Violaxanthin de-epoxidase, chloroplastic (VDE1) in Arabidopsis thaliana

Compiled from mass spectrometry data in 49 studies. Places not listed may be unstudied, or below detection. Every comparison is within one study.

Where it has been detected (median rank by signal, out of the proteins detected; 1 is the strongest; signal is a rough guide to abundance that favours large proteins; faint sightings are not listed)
leaf	rank 570 of 2600 (13 studies, middle half 540 to 950)
shoot	rank 860 of 4400 (5 studies, 430 to 1600)
seedling	rank 1000 of 4500 (16 studies, middle half 900 to 1600)
rosette	rank 1100 of 3100 (4 studies, 680 to 1600)
leaf epidermis	rank 1200 of 3700 (1 study)
whole plant	rank 1600 of 5600 (4 studies, 1300 to 2900)
seedling (Arabidopsis thaliana with Actinacidiphila bryophytorum)	rank 1200 of 2400 (1 study)
seedling (Arabidopsis thaliana with Actinacidiphila cocklensis)	rank 1300 of 2400 (1 study)
leaf epidermis (Arabidopsis thaliana with Fusarium graminearum)	rank 1700 of 3600 (1 study)
seed	rank 3600 of 7800 (1 study)

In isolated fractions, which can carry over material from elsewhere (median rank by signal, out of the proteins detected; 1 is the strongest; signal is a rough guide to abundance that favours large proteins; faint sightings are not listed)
shoot, thylakoids	rank 200 of 2600 (1 study)
leaf, chloroplasts	rank 200 of 1400 (1 study)
leaf, ammonium sulfate fraction	rank 330 of 1300 (1 study)
leaf, thylakoid membranes	rank 390 of 1500 (2 studies, 220 to 560)
leaf, soluble fraction	rank 530 of 2000 (2 studies, 89 to 970)

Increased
72 h white light vs 0 h (etiolated) [whole seedlings of Arabidopsis thaliana Col-0 grown 3 days in the dark]: 5.4-fold (n=3)
96 h white light vs 0 h (etiolated) [whole seedlings of Arabidopsis thaliana Col-0 grown 3 days in the dark]: 5.6-fold (n=3)

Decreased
imbibed (48 h) vs after-ripened seeds, monosomal fraction [seeds of Arabidopsis thaliana accession Col-0]: 3.3-fold (n=3)
gun1-101 clpc1 double mutant (20 days) vs wild type (11 days) [seedlings of Arabidopsis thaliana Col-0]: 2.3-fold (n=3)
150 mM NaCl for 2 days vs untreated, in Col-0 [seedlings of Arabidopsis thaliana Col-0]: 2.1-fold (n=3)
lincomycin vs untreated, in gun1-102 mutant [6-day-old Arabidopsis thaliana gun1-102 mutant seedlings]: quantified only in gun1 control (n=3)
var1-1 mutant vs wild type, under cold stress at 12 °C [whole Arabidopsis thaliana plants]: 2.1-fold (n=3)
nitrogen starvation vs control with nitrogen, in atg5 knockout [Arabidopsis thaliana plants]: 1.7-fold (n=4)